Title: Drosophila melanogaster mRpS10 Small ribosomal subunit protein uS10m [Q9VFB2]

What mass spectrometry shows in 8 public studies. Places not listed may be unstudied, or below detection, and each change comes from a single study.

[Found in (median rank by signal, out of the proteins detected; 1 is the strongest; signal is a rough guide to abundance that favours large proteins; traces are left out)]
• flight muscle | rank 860 of 2200 (1 study)
• prepupa | rank 2000 of 6900 (1 study)
• whole body | rank 1800 of 4900 (2 studies, 1500 to 2200)
• larva | rank 2200 of 5100 (2 studies, 1700 to 2600)
• testis | rank 2600 of 5700 (1 study)

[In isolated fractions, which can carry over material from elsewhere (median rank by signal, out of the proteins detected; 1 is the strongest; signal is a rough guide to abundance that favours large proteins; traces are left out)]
• L2-4 cells, final pellet | rank 870 of 3300 (1 study)
• L2-4 cells, membranes | rank 1000 of 3900 (1 study)

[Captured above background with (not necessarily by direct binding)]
• Vasa-GFP pull-down vs GFP alone — anti-GFP pull-downs from ovaries of transgenic Drosophila melanogaster flies — quantified only in Vasa (n=3)